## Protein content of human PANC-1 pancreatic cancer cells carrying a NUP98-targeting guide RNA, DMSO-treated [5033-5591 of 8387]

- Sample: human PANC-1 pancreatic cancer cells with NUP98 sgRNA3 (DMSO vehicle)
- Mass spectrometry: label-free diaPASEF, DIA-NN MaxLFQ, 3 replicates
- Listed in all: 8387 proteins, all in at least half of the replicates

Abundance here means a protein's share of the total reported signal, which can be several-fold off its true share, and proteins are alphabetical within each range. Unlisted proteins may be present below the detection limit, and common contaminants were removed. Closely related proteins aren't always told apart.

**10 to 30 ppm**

| Symbol | Protein name |
| --- | --- |
| ABCC3 | ATP-binding cassette sub-family C member 3 |
| ABHD15 | Protein ABHD15 |
| ABLIM3 | Actin-binding LIM protein 3 |
| ABTB2 | Ankyrin repeat and BTB/POZ domain-containing protein 2 |
| ACD | Adrenocortical dysplasia protein homolog |
| ACTN3 | Alpha-actinin-3 |
| ACTR5 | Actin-related protein 5 |
| ACTR6 | Actin-related protein 6 |
| ACTR8 | Actin-related protein 8 |
| ADPRH | ADP-ribosylhydrolase ARH1 |
| AGAP1 | Arf-GAP with GTPase, ANK repeat and PH domain-containing protein 1 |
| AHDC1 | Transcription factor Gibbin |
| AJUBA | LIM domain-containing protein ajuba |
| AKAP9 | A-kinase anchor protein 9 |
| ALAS1 | 5-aminolevulinate synthase, non-specific, mitochondrial |
| ALG12 | Dol-P-Man:Man(7)GlcNAc(2)-PP-Dol alpha-1,6-mannosyltransferase |
| ALG8 | Dolichyl pyrophosphate Glc1Man9GlcNAc2 alpha-1,3-glucosyltransferase |
| ALKBH3 | Alpha-ketoglutarate-dependent dioxygenase alkB homolog 3 |
| ALPP | Alkaline phosphatase, placental type |
| AMD1 | S-adenosylmethionine decarboxylase proenzyme |
| ANAPC10 | Anaphase-promoting complex subunit 10 |
| ANKRD17 | Ankyrin repeat domain-containing protein 17 |
| ANKRD44 | Serine/threonine-protein phosphatase 6 regulatory ankyrin repeat subunit B |
| ANKRD54 | Ankyrin repeat domain-containing protein 54 |
| ANO10 | Anoctamin-10 |
| AP1G2 | AP-1 complex subunit gamma-like 2 |
| AP5S1 | AP-5 complex subunit sigma-1 |
| APPL2 | DCC-interacting protein 13-beta |
| ARHGAP19 | Rho GTPase-activating protein 19 |
| ARHGAP5 | Rho GTPase-activating protein 5 |
| ARHGEF11 | Rho guanine nucleotide exchange factor 11 |
| ARID3A | AT-rich interactive domain-containing protein 3A |
| ARID4B | AT-rich interactive domain-containing protein 4B |
| ARL8A | ADP-ribosylation factor-like protein 8A |
| ARR3 | Arrestin-C |
| ASAP1 | Arf-GAP with SH3 domain, ANK repeat and PH domain-containing protein 1 |
| ASB3 | Ankyrin repeat and SOCS box protein 3 |
| ATG101 | Autophagy-related protein 101 |
| ATG4C | Cysteine protease ATG4C |
| ATP11B | Phospholipid-transporting ATPase IF |
| ATP7A | Copper-transporting ATPase 1 |
| ATRN | Attractin |
| B3GALNT1 | UDP-GalNAc:beta-1,3-N-acetylgalactosaminyltransferase 1 |
| BAD | Bcl2-associated agonist of cell death |
| BCAS4 | Breast carcinoma-amplified sequence 4 |
| BCL9 | B-cell CLL/lymphoma 9 protein |
| BCORL1 | BCL-6 corepressor-like protein 1 |
| BDH1 | D-beta-hydroxybutyrate dehydrogenase, mitochondrial |
| BEND3 | BEN domain-containing protein 3 |
| BET1L | BET1-like protein |
| BLM | RecQ-like DNA helicase BLM |
| BLOC1S5 | Biogenesis of lysosome-related organelles complex 1 subunit 5 |
| BLTP3B | Bridge-like lipid transfer protein family member 3B |
| BMI1 | Polycomb complex protein BMI-1 |
| BOD1 | Biorientation of chromosomes in cell division protein 1 |
| BORCS5 | BLOC-1-related complex subunit 5 |
| BORCS7 | BLOC-1-related complex subunit 7 |
| BRF1 | Transcription factor IIIB 90 kDa subunit |
| BRPF3 | Bromodomain and PHD finger-containing protein 3 |
| C2orf69 | Mitochondrial protein C2orf69 |
| C6orf89 | Bombesin receptor-activated protein C6orf89 |
| C7orf25 | UPF0415 protein C7orf25 |
| CA2 | Carbonic anhydrase 2 |
| CABLES1 | CDK5 and ABL1 enzyme substrate 1 |
| CACTIN | Splicing factor Cactin |
| CALCOCO1 | Calcium-binding and coiled-coil domain-containing protein 1 |
| CARNMT1 | Carnosine N-methyltransferase |
| CBR3 | Carbonyl reductase [NADPH] 3 |
| CC2D1A | Coiled-coil and C2 domain-containing protein 1A |
| CCDC9 | Coiled-coil domain-containing protein 9 |
| CCN2 | CCN family member 2 |
| CCND1 | G1/S-specific cyclin-D1 |
| CDC25C | M-phase inducer phosphatase 3 |
| CDC34 | Ubiquitin-conjugating enzyme E2 R1 |
| CDC42BPA | Serine/threonine-protein kinase MRCK alpha |
| CDCA3 | Cell division cycle-associated protein 3 |
| CDH2 | Cadherin-2 |
| CDK16 | Cyclin-dependent kinase 16 |
| CDK2AP1 | Cyclin-dependent kinase 2-associated protein 1 |
| CDYL | Chromodomain Y-like protein |
| CEBPB | CCAAT/enhancer-binding protein beta |
| CEND1 | Cell cycle exit and neuronal differentiation protein 1 |
| CENPC | Centromere protein C |
| CENPH | Centromere protein H |
| CEP250 | Centrosome-associated protein CEP250 |
| CEP290 | Centrosomal protein of 290 kDa |
| CERS5 | Ceramide synthase 5 |
| CERS6 | Ceramide synthase 6 |
| CETN3 | Centrin-3 |
| CHD2 | Chromodomain-helicase-DNA-binding protein 2 |
| CHD6 | Chromodomain-helicase-DNA-binding protein 6 |
| CHPT1 | Cholinephosphotransferase 1 |
| CHST14 | Carbohydrate sulfotransferase 14 |
| CIB1 | Calcium and integrin-binding protein 1 |
| CLCN7 | H(+)/Cl(-) exchange transporter 7 |
| CLGN | Calmegin |
| CLN5 | Bis(monoacylglycero)phosphate synthase CLN5 |
| CLSTN1 | Calsyntenin-1 |
| COA1 | Cytochrome c oxidase assembly factor 1 homolog |
| COG1 | Conserved oligomeric Golgi complex subunit 1 |
| COG8 | Conserved oligomeric Golgi complex subunit 8 |
| COL1A1 | Collagen alpha-1(I) chain |
| COMMD7 | COMM domain-containing protein 7 |
| CORO7 | Coronin-7 |
| CRCP | DNA-directed RNA polymerase III subunit RPC9 |
| CRIPT | Cysteine-rich PDZ-binding protein |
| CTSH | Pro-cathepsin H |
| CTU1 | Cytoplasmic tRNA 2-thiolation protein 1 |
| CUEDC1 | CUE domain-containing protein 1 |
| CUL9 | Cullin-9 |
| CXXC1 | CXXC-type zinc finger protein 1 |
| CYTH2 | Cytohesin-2 |
| DAPK3 | Death-associated protein kinase 3 |
| DCAF10 | DDB1- and CUL4-associated factor 10 |
| DCAF16 | DDB1- and CUL4-associated factor 16 |
| DCUN1D4 | DCN1-like protein 4 |
| DDB2 | DNA damage-binding protein 2 |
| DGCR8 | Microprocessor complex subunit DGCR8 |
| DGKH | Diacylglycerol kinase eta |
| DGKZ | Diacylglycerol kinase zeta |
| DHX35 | Probable ATP-dependent RNA helicase DHX35 |
| DIS3L2 | DIS3-like exonuclease 2 |
| DMXL2 | DmX-like protein 2 |
| DNAJB14 | DnaJ homolog subfamily B member 14 |
| DNAJC21 | DnaJ homolog subfamily C member 21 |
| DNAJC30 | DnaJ homolog subfamily C member 30, mitochondrial |
| DNM3 | Dynamin-3 |
| DOLPP1 | Dolichyldiphosphatase 1 |
| DPH3 | Diphthamide biosynthesis protein 3 |
| DPP7 | Dipeptidyl peptidase 2 |
| DTWD1 | tRNA-uridine aminocarboxypropyltransferase 1 |
| DTWD2 | tRNA-uridine aminocarboxypropyltransferase 2 |
| DUS2 | tRNA-dihydrouridine(20) synthase [NAD(P)+]-like |
| DUSP22 | Dual specificity protein phosphatase 22 |
| DUSP9 | Dual specificity protein phosphatase 9 |
| DVL1 | Segment polarity protein dishevelled homolog DVL-1 |
| DYNC2I2 | Cytoplasmic dynein 2 intermediate chain 2 |
| E2F3 | Transcription factor E2F3 |
| EEF1AKMT4 | EEF1A lysine methyltransferase 4 |
| EEIG1 | Early estrogen-induced gene 1 protein |
| EFCAB14 | EF-hand calcium-binding domain-containing protein 14 |
| EFCAB2 | Dynein regulatory complex protein 8 |
| EHD3 | EH domain-containing protein 3 |
| EIF4ENIF1 | Eukaryotic translation initiation factor 4E transporter |
| EIF5A2 | Eukaryotic translation initiation factor 5A-2 |
| ELOF1 | Transcription elongation factor 1 homolog |
| ELP4 | Elongator complex protein 4 |
| ENG | Endoglin |
| ENPP1 | Ectonucleotide pyrophosphatase/phosphodiesterase family member 1 |
| ERLIN2 | Erlin-2 |
| ESPL1 | Separin |
| ESRRA | Steroid hormone receptor ERR1 |
| ETNK1 | Ethanolamine kinase 1 |
| FAIM | Fas apoptotic inhibitory molecule 1 |
| FAM118A | Protein FAM118A |
| FAM168A | Protein FAM168A |
| FAM168B | Myelin-associated neurite-outgrowth inhibitor |
| FAM169A | Soluble lamin-associated protein of 75 kDa |
| FAM177A1 | Protein FAM177A1 |
| FAM210A | Protein FAM210A |
| FAM234A | Protein FAM234A |
| FAM241A | Uncharacterized protein FAM241A |
| FAM83G | Protein FAM83G |
| FAM83H | Protein FAM83H |
| FANCA | Fanconi anemia group A protein |
| FARS2 | Phenylalanine--tRNA ligase, mitochondrial |
| FBH1 | F-box DNA helicase 1 |
| FBRS | Probable fibrosin-1 |
| FBXL12 | F-box/LRR-repeat protein 12 |
| FBXL15 | F-box/LRR-repeat protein 15 |
| FBXO27 | F-box only protein 27 |
| FBXO7 | F-box only protein 7 |
| FBXW11 | F-box/WD repeat-containing protein 11 |
| FHOD1 | FH1/FH2 domain-containing protein 1 |
| FIRRM | FIGNL1-interacting regulator of recombination and mitosis |
| FNDC3A | Fibronectin type-III domain-containing protein 3A |
| FOSL1 | Fos-related antigen 1 |
| FOXA2 | Hepatocyte nuclear factor 3-beta |
| FPGS | Folylpolyglutamate synthase, mitochondrial |
| FRA10AC1 | Protein FRA10AC1 |
| FRMD5 | FERM domain-containing protein 5 |
| FUNDC2 | FUN14 domain-containing protein 2 |
| FYCO1 | FYVE and coiled-coil domain-containing protein 1 |
| FZD2 | Frizzled-2 |
| GAA | Lysosomal alpha-glucosidase |
| GAN | Gigaxonin |
| GCA | Grancalcin |
| GEMIN7 | Gem-associated protein 7 |
| GINS4 | DNA replication complex GINS protein SLD5 |
| GLE1 | mRNA export factor GLE1 |
| GMDS | GDP-mannose 4,6 dehydratase |
| GMEB1 | Glucocorticoid modulatory element-binding protein 1 |
| GNA12 | Guanine nucleotide-binding protein subunit alpha-12 |
| GOLM1 | Golgi membrane protein 1 |
| GPALPP1 | GPALPP motifs-containing protein 1 |
| GPD1L | Glycerol-3-phosphate dehydrogenase 1-like protein |
| GPR39 | G-protein coupled receptor 39 |
| GPR89A | Golgi pH regulator A |
| GRK5 | G protein-coupled receptor kinase 5 |
| GRPEL2 | GrpE protein homolog 2, mitochondrial |
| GSE1 | Genetic suppressor element 1 |
| GSKIP | GSK3B-interacting protein |
| GTPBP8 | GTP-binding protein 8 |
| GTSE1 | G2 and S phase-expressed protein 1 |
| GUSB | Beta-glucuronidase |
| HACL1 | 2-hydroxyacyl-CoA lyase 1 |
| HAPLN3 | Hyaluronan and proteoglycan link protein 3 |
| HDGFL3 | Hepatoma-derived growth factor-related protein 3 |
| HDHD3 | Haloacid dehalogenase-like hydrolase domain-containing protein 3 |
| HERC1 | Probable E3 ubiquitin-protein ligase HERC1 |
| HSD17B7 | 3-keto-steroid reductase/17-beta-hydroxysteroid dehydrogenase 7 |
| HSDL1 | Inactive hydroxysteroid dehydrogenase-like protein 1 |
| IFI30 | Gamma-interferon-inducible lysosomal thiol reductase |
| IFRD1 | Interferon-related developmental regulator 1 |
| IFT20 | Intraflagellar transport protein 20 homolog |
| IL6ST | Interleukin-6 receptor subunit beta |
| INTS10 | Integrator complex subunit 10 |
| INTS8 | Integrator complex subunit 8 |
| IQGAP3 | Ras GTPase-activating-like protein IQGAP3 |
| IRAK2 | Interleukin-1 receptor-associated kinase-like 2 |
| ITSN1 | Intersectin-1 |
| JAGN1 | Protein jagunal homolog 1 |
| JUN | Transcription factor Jun |
| JUND | Transcription factor JunD |
| KAT2A | Histone acetyltransferase KAT2A |
| KATNAL1 | Katanin p60 ATPase-containing subunit A-like 1 |
| KCTD9 | BTB/POZ domain-containing protein KCTD9 |
| KDM6A | Lysine-specific demethylase 6A |
| KDSR | 3-ketodihydrosphingosine reductase |
| KHDC4 | KH homology domain-containing protein 4 |
| KIF1B | Kinesin-like protein KIF1B |
| KLF6 | Krueppel-like factor 6 |
| KLHL7 | Kelch-like protein 7 |
| KMT2D | Histone-lysine N-methyltransferase 2D |
| LAMB2 | Laminin subunit beta-2 |
| LARP6 | La-related protein 6 |
| LATS1 | Serine/threonine-protein kinase LATS1 |
| LDB1 | LIM domain-binding protein 1 |
| LIMK1 | LIM domain kinase 1 |
| LIN9 | Protein lin-9 homolog |
| LIX1L | LIX1-like protein |
| LLGL1 | Lethal(2) giant larvae protein homolog 1 |
| LNX2 | Ligand of Numb protein X 2 |
| LPCAT3 | Lysophospholipid acyltransferase 5 |
| LPCAT4 | Lysophospholipid acyltransferase LPCAT4 |
| LPIN1 | Phosphatidate phosphatase LPIN1 |
| LRCH1 | Leucine-rich repeat and calponin homology domain-containing protein 1 |
| LRFN1 | Leucine-rich repeat and fibronectin type III domain-containing protein 1 |
| LRRC1 | Leucine-rich repeat-containing protein 1 |
| LYRM7 | Complex III assembly factor LYRM7 |
| MACO1 | Macoilin |
| MADD | MAP kinase-activating death domain protein |
| MAN1A2 | Mannosyl-oligosaccharide 1,2-alpha-mannosidase IB |
| MAN2A2 | Alpha-mannosidase 2x |
| MAP7 | Ensconsin |
| MAP7D3 | MAP7 domain-containing protein 3 |
| MARK3 | MAP/microtubule affinity-regulating kinase 3 |
| MAU2 | MAU2 chromatid cohesion factor homolog |
| MAZ | Myc-associated zinc finger protein |
| MBD1 | Methyl-CpG-binding domain protein 1 |
| MBD2 | Methyl-CpG-binding domain protein 2 |
| MCM3AP | Germinal-center associated nuclear protein |
| MED11 | Mediator of RNA polymerase II transcription subunit 11 |
| MED16 | Mediator of RNA polymerase II transcription subunit 16 |
| MED25 | Mediator of RNA polymerase II transcription subunit 25 |
| MED27 | Mediator of RNA polymerase II transcription subunit 27 |
| MELK | Maternal embryonic leucine zipper kinase |
| METTL2A | tRNA N(3)-cytidine methyltransferase METTL2A |
| MFF | Mitochondrial fission factor |
| MGA | MAX gene-associated protein |
| MGAT1 | Alpha-1,3-mannosyl-glycoprotein 2-beta-N-acetylglucosaminyltransferase |
| MIA2 | Melanoma inhibitory activity protein 2 |
| MICALL1 | MICAL-like protein 1 |
| MICB | MHC class I polypeptide-related sequence B |
| MIOS | GATOR2 complex protein MIOS |
| MIS18A | Protein Mis18-alpha |
| MIS18BP1 | Mis18-binding protein 1 |
| MKLN1 | Muskelin |
| MKRN1 | E3 ubiquitin-protein ligase makorin-1 |
| MMADHC | Cobalamin trafficking protein CblD |
| MOB2 | MOB kinase activator 2 |
| MON1B | Vacuolar fusion protein MON1 homolog B |
| MPHOSPH6 | M-phase phosphoprotein 6 |
| MRPL42 | Large ribosomal subunit protein mL42 |
| MRTFA | Myocardin-related transcription factor A |
| MTCL1 | Microtubule cross-linking factor 1 |
| MTERF4 | Transcription termination factor 4, mitochondrial |
| MTFR1 | Mitochondrial fission regulator 1 |
| MTIF3 | Translation initiation factor IF-3, mitochondrial |
| MTMR12 | Myotubularin-related protein 12 |
| MTNAP1 | Mitochondrial nucleoid-associated protein 1 |
| MTR | Methionine synthase |
| MTX3 | Metaxin-3 |
| MXRA8 | Matrix remodeling-associated protein 8 |
| MYBL2 | Myb-related protein B |
| MYCBP2 | E3 ubiquitin-protein ligase MYCBP2 |
| NADSYN1 | Glutamine-dependent NAD(+) synthetase |
| NAGLU | Alpha-N-acetylglucosaminidase |
| NANP | N-acylneuraminate-9-phosphatase |
| NAV1 | Neuron navigator 1 |
| NCOA3 | Nuclear receptor coactivator 3 |
| NCOA7 | Nuclear receptor coactivator 7 |
| NCOR1 | Nuclear receptor corepressor 1 |
| NDST2 | Bifunctional heparan sulfate N-deacetylase/N-sulfotransferase 2 |
| NDUFA3 | NADH dehydrogenase [ubiquinone] 1 alpha subcomplex subunit 3 |
| NDUFAF5 | Arginine-hydroxylase NDUFAF5, mitochondrial |
| NEK9 | Serine/threonine-protein kinase Nek9 |
| NFAT5 | Nuclear factor of activated T-cells 5 |
| NFKBIE | NF-kappa-B inhibitor epsilon |
| NFRKB | Nuclear factor related to kappa-B-binding protein |
| NFXL1 | NF-X1-type zinc finger protein NFXL1 |
| NGLY1 | Peptide-N(4)-(N-acetyl-beta-glucosaminyl)asparagine amidase |
| NHSL1 | NHS-like protein 1 |
| NPEPL1 | Probable aminopeptidase NPEPL1 |
| NSD2 | Histone-lysine N-methyltransferase NSD2 |
| NSMCE3 | Non-structural maintenance of chromosomes element 3 homolog |
| NSMCE4A | Non-structural maintenance of chromosomes element 4 homolog A |
| NUB1 | NEDD8 ultimate buster 1 |
| NUCKS1 | Nuclear ubiquitous casein and cyclin-dependent kinase substrate 1 |
| NUMBL | Numb-like protein |
| OMA1 | Metalloendopeptidase OMA1, mitochondrial |
| ORC1 | Origin recognition complex subunit 1 |
| OSBPL3 | Oxysterol-binding protein-related protein 3 |
| PABIR2 | PABIR family member 2 |
| PAFAH2 | Platelet-activating factor acetylhydrolase 2, cytoplasmic |
| PARP16 | Protein mono-ADP-ribosyltransferase PARP16 |
| PARP2 | Poly [ADP-ribose] polymerase 2 |
| PCCA | Propionyl-CoA carboxylase alpha chain, mitochondrial |
| PCIF1 | mRNA (2'-O-methyladenosine-N(6)-)-methyltransferase |
| PCNT | Pericentrin |
| PDF | Peptide deformylase, mitochondrial |
| PDK1 | [Pyruvate dehydrogenase (acetyl-transferring)] kinase isozyme 1, mitochondrial |
| PDSS2 | All trans-polyprenyl-diphosphate synthase PDSS2 |
| PECR | Peroxisomal trans-2-enoyl-CoA reductase |
| PEG10 | Retrotransposon-derived protein PEG10 |
| PEX3 | Peroxisomal biogenesis factor 3 |
| PGGHG | Protein-glucosylgalactosylhydroxylysine glucosidase |
| PGPEP1 | Pyroglutamyl-peptidase 1 |
| PHAF1 | Phagosome assembly factor 1 |
| PHF2 | Lysine-specific demethylase PHF2 |
| PHF8 | Histone lysine demethylase PHF8 |
| PHKG2 | Phosphorylase b kinase gamma catalytic chain, liver/testis isoform |
| PHYH | Phytanoyl-CoA dioxygenase, peroxisomal |
| PI4KB | Phosphatidylinositol 4-kinase beta |
| PIAS3 | E3 SUMO-protein ligase PIAS3 |
| PIKFYVE | 1-phosphatidylinositol 3-phosphate 5-kinase |
| PIP4P2 | Type 2 phosphatidylinositol 4,5-bisphosphate 4-phosphatase |
| PITPNC1 | Cytoplasmic phosphatidylinositol transfer protein 1 |
| PKIG | cAMP-dependent protein kinase inhibitor gamma |
| PKMYT1 | Membrane-associated tyrosine- and threonine-specific cdc2-inhibitory kinase |
| PLEKHA7 | Pleckstrin homology domain-containing family A member 7 |
| PMM1 | Phosphomannomutase 1 |
| PNISR | Arginine/serine-rich protein PNISR |
| PODXL | Podocalyxin |
| POGK | Pogo transposable element with KRAB domain |
| POLE2 | DNA polymerase epsilon subunit 2 |
| POLG | DNA polymerase subunit gamma-1 |
| POLR2M | DNA-directed RNA polymerase II subunit GRINL1A, isoforms 4/5 |
| POLR3E | DNA-directed RNA polymerase III subunit RPC5 |
| POLR3G | DNA-directed RNA polymerase III subunit RPC7 |
| POMGNT1 | Protein O-linked-mannose beta-1,2-N-acetylglucosaminyltransferase 1 |
| PPDPF | Pancreatic progenitor cell differentiation and proliferation factor |
| PPFIBP2 | Liprin-beta-2 |
| PPM1L | Protein phosphatase 1L |
| PPP1R12C | Protein phosphatase 1 regulatory subunit 12C |
| PPP3CB | Serine/threonine-protein phosphatase 2B catalytic subunit beta isoform |
| PPT2 | Lysosomal thioesterase PPT2 |
| PRKCD | Protein kinase C delta type |
| PRMT7 | Protein arginine N-methyltransferase 7 |
| PRPF18 | Pre-mRNA-splicing factor 18 |
| PRRC2B | Protein PRRC2B |
| PSEN1 | Presenilin-1 |
| PSMB10 | Proteasome subunit beta type-10 |
| PSME3IP1 | PSME3-interacting protein |
| PTPMT1 | Phosphatidylglycerophosphatase and protein-tyrosine phosphatase 1 |
| PTRH1 | Peptidyl-tRNA hydrolase |
| PTTG1 | Securin |
| RAB11FIP1 | Rab11 family-interacting protein 1 |
| RAB11FIP5 | Rab11 family-interacting protein 5 |
| RAB22A | Ras-related protein Rab-22A |
| RAB24 | Ras-related protein Rab-24 |
| RAB30 | Ras-related protein Rab-30 |
| RAB3IL1 | Guanine nucleotide exchange factor for Rab-3A |
| RAB43 | Ras-related protein Rab-43 |
| RAD51C | DNA repair protein RAD51 homolog 3 |
| RAD54B | DNA repair and recombination protein RAD54B |
| RAI1 | Retinoic acid-induced protein 1 |
| RALGAPB | Ral GTPase-activating protein subunit beta |
| RAMAC | RNA guanine-N7 methyltransferase activating subunit |
| RAPGEF6 | Rap guanine nucleotide exchange factor 6 |
| RAVER2 | Ribonucleoprotein PTB-binding 2 |
| RBM15B | Putative RNA-binding protein 15B |
| RBPMS2 | RNA-binding protein with multiple splicing 2 |
| RCOR2 | REST corepressor 2 |
| RDH10 | Retinol dehydrogenase 10 |
| REEP3 | Receptor expression-enhancing protein 3 |
| REL | Proto-oncogene c-Rel |
| RERE | Arginine-glutamic acid dipeptide repeats protein |
| RFT1 | Man(5)GlcNAc(2)-PP-dolichol translocation protein RFT1 |
| RFX1 | MHC class II regulatory factor RFX1 |
| RFX5 | DNA-binding protein RFX5 |
| RIOK2 | Serine/threonine-protein kinase RIO2 |
| RIPK2 | Receptor-interacting serine/threonine-protein kinase 2 |
| RMC1 | Regulator of MON1-CCZ1 complex |
| RMND1 | Required for meiotic nuclear division protein 1 homolog |
| RNASEH1 | Ribonuclease H1 |
| RNF121 | E3 ubiquitin ligase RNF121 |
| RNF13 | E3 ubiquitin-protein ligase RNF13 |
| RNF135 | E3 ubiquitin-protein ligase RNF135 |
| RNF14 | E3 ubiquitin-protein ligase RNF14 |
| RNF216 | E3 ubiquitin-protein ligase RNF216 |
| RNF31 | E3 ubiquitin-protein ligase RNF31 |
| RPAIN | RPA-interacting protein |
| RPP21 | Ribonuclease P protein subunit p21 |
| RPS6KB1 | Ribosomal protein S6 kinase beta-1 |
| RUSC1 | AP-4 complex accessory subunit RUSC1 |
| S100A3 | Protein S100-A3 |
| SACS | Sacsin |
| SAMD1 | Sterile alpha motif domain-containing protein 1 |
| SAP130 | Histone deacetylase complex subunit SAP130 |
| SARM1 | NAD(+) hydrolase SARM1 |
| SCAF1 | Splicing factor, arginine/serine-rich 19 |
| SCLY | Selenocysteine lyase |
| SCML2 | Sex comb on midleg-like protein 2 |
| SCO2 | Protein SCO2 homolog, mitochondrial |
| SDC1 | Syndecan-1 |
| SDE2 | Splicing regulator SDE2 |
| SDHAF4 | Succinate dehydrogenase assembly factor 4, mitochondrial |
| SELENOK | Selenoprotein K |
| SEMA3C | Semaphorin-3C |
| SEPTIN3 | Neuronal-specific septin-3 |
| SERINC1 | Serine incorporator 1 |
| SGO2 | Shugoshin 2 |
| SHB | SH2 domain-containing adapter protein B |
| SHPK | Sedoheptulokinase |
| SLC25A15 | Mitochondrial ornithine transporter 1 |
| SLC25A17 | Peroxisomal membrane protein PMP34 |
| SLC25A19 | Mitochondrial thiamine pyrophosphate carrier |
| SLC25A20 | Mitochondrial carnitine/acylcarnitine carrier protein |
| SLC25A32 | Solute carrier family 25 member 32 |
| SLC25A33 | Solute carrier family 25 member 33 |
| SLC35A2 | UDP-galactose translocator |
| SLC44A1 | Choline transporter-like protein 1 |
| SLC4A11 | Solute carrier family 4 member 11 |
| SLC5A6 | Sodium-dependent multivitamin transporter |
| SLC9A6 | Sodium/hydrogen exchanger 6 |
| SLFN11 | Schlafen family member 11 |
| SLFN12 | Ribonuclease SLFN12 |
| SMARCA2 | SWI/SNF-related matrix-associated actin-dependent regulator of chromatin subfamily A member 2 |
| SMARCD3 | SWI/SNF-related matrix-associated actin-dependent regulator of chromatin subfamily D member 3 |
| SMG5 | Nonsense-mediated mRNA decay factor SMG5 |
| SMG7 | Nonsense-mediated mRNA decay factor SMG7 |
| SMPD1 | Sphingomyelin phosphodiesterase |
| SOS1 | Son of sevenless homolog 1 |
| SP1 | Transcription factor Sp1 |
| SP3 | Transcription factor Sp3 |
| SPARC | SPARC |
| SPEN | Msx2-interacting protein |
| SSH3 | Protein phosphatase Slingshot homolog 3 |
| STAT2 | Signal transducer and activator of transcription 2 |
| STAT6 | Signal transducer and activator of transcription 6 |
| STK10 | Serine/threonine-protein kinase 10 |
| STRIP1 | Striatin-interacting protein 1 |
| STXBP5 | Syntaxin-binding protein 5 |
| SUPT20H | Transcription factor SPT20 homolog |
| SUPT3H | Transcription initiation protein SPT3 homolog |
| TAF2 | Transcription initiation factor TFIID subunit 2 |
| TAF4 | Transcription initiation factor TFIID subunit 4 |
| TAF9 | Transcription initiation factor TFIID subunit 9 |
| TANGO6 | Transport and Golgi organization protein 6 homolog |
| TARS2 | Threonine--tRNA ligase, mitochondrial |
| TARS3 | Threonine--tRNA ligase 2, cytoplasmic |
| TBC1D10A | TBC1 domain family member 10A |
| TBC1D22A | TBC1 domain family member 22A |
| TBC1D2B | TBC1 domain family member 2B |
| TCEAL1 | Transcription elongation factor A protein-like 1 |
| TCEAL3 | Transcription elongation factor A protein-like 3 |
| TCF12 | Transcription factor 12 |
| TCTN3 | Tectonic-3 |
| TEAD1 | Transcriptional enhancer factor TEF-1 |
| TFPI | Tissue factor pathway inhibitor |
| TGFBI | Transforming growth factor-beta-induced protein ig-h3 |
| THAP11 | THAP domain-containing protein 11 |
| TJAP1 | Tight junction-associated protein 1 |
| TLN2 | Talin-2 |
| TMED3 | Transmembrane emp24 domain-containing protein 3 |
| TMEM141 | Transmembrane protein 141 |
| TMEM192 | Transmembrane protein 192 |
| TMEM222 | Transmembrane protein 222 |
| TMEM223 | Transmembrane protein 223 |
| TMEM230 | Transmembrane protein 230 |
| TMEM41B | Transmembrane protein 41B |
| TMEM68 | DGAT1/2-independent enzyme synthesizing storage lipids |
| TNFRSF12A | Tumor necrosis factor receptor superfamily member 12A |
| TONSL | Tonsoku-like protein |
| TOP3A | DNA topoisomerase 3-alpha |
| TOPBP1 | DNA topoisomerase 2-binding protein 1 |
| TPST1 | Protein-tyrosine sulfotransferase 1 |
| TRAF6 | TNF receptor-associated factor 6 |
| TRAM1 | Translocating chain-associated membrane protein 1 |
| TRAPPC11 | Trafficking protein particle complex subunit 11 |
| TRAPPC2L | Trafficking protein particle complex subunit 2-like protein |
| TRERF1 | Transcriptional-regulating factor 1 |
| TRIM16 | Tripartite motif-containing protein 16 |
| TRIT1 | tRNA dimethylallyltransferase |
| TRNAU1AP | tRNA selenocysteine 1-associated protein 1 |
| TSC1 | Hamartin |
| TTC13 | Tetratricopeptide repeat protein 13 |
| TTC28 | Tetratricopeptide repeat protein 28 |
| TTC38 | Tetratricopeptide repeat protein 38 |
| TTF2 | Transcription termination factor 2 |
| TTPAL | Alpha-tocopherol transfer protein-like |
| TUBGCP6 | Gamma-tubulin complex component 6 |
| TVP23C | Golgi apparatus membrane protein TVP23 homolog C |
| TWNK | Twinkle mtDNA helicase |
| TWSG1 | Twisted gastrulation protein homolog 1 |
| UBE2F | NEDD8-conjugating enzyme UBE2F |
| UCKL1 | Uridine-cytidine kinase-like 1 |
| UGGT2 | UDP-glucose:glycoprotein glucosyltransferase 2 |
| UHRF2 | E3 ubiquitin-protein ligase UHRF2 |
| UIMC1 | BRCA1-A complex subunit RAP80 |
| ULK1 | Serine/threonine-protein kinase ULK1 |
| UNG | Uracil-DNA glycosylase |
| UPP2 | Uridine phosphorylase 2 |
| USP33 | Ubiquitin carboxyl-terminal hydrolase 33 |
| USP34 | Ubiquitin carboxyl-terminal hydrolase 34 |
| UTP23 | rRNA-processing protein UTP23 homolog |
| UVRAG | UV radiation resistance-associated gene protein |
| VAMP5 | Vesicle-associated membrane protein 5 |
| VARS2 | Valine--tRNA ligase, mitochondrial |
| VHL | von Hippel-Lindau disease tumor suppressor |
| VIPAS39 | Spermatogenesis-defective protein 39 homolog |
| VPS72 | Vacuolar protein sorting-associated protein 72 homolog |
| WARS2 | Tryptophan--tRNA ligase, mitochondrial |
| WDCP | WD repeat and coiled-coil-containing protein |
| WDR47 | WD repeat-containing protein 47 |
| WDR59 | GATOR2 complex protein WDR59 |
| WDR7 | WD repeat-containing protein 7 |
| WDR89 | WD repeat-containing protein 89 |
| WIZ | Protein Wiz |
| XXYLT1 | Xyloside xylosyltransferase 1 |
| ZBTB21 | Zinc finger and BTB domain-containing protein 21 |
| ZC3H7A | Zinc finger CCCH domain-containing protein 7A |
| ZCCHC3 | Zinc finger CCHC domain-containing protein 3 |
| ZDHHC6 | Palmitoyltransferase ZDHHC6 |
| ZFAND3 | AN1-type zinc finger protein 3 |
| ZFC3H1 | Zinc finger C3H1 domain-containing protein |
| ZFYVE1 | Zinc finger FYVE domain-containing protein 1 |
| ZFYVE19 | Abscission/NoCut checkpoint regulator |
| ZGPAT | Zinc finger CCCH-type with G patch domain-containing protein |
| ZMIZ2 | Zinc finger MIZ domain-containing protein 2 |
| ZNF146 | Zinc finger protein OZF |
| ZNF24 | Zinc finger protein 24 |
| ZNF318 | Zinc finger protein 318 |
| ZNF446 | Zinc finger protein 446 |
| ZNF451 | E3 SUMO-protein ligase ZNF451 |
| ZNF687 | Zinc finger protein 687 |
| ZNF746 | Zinc finger protein 746 |
| ZNFX1 | NFX1-type zinc finger-containing protein 1 |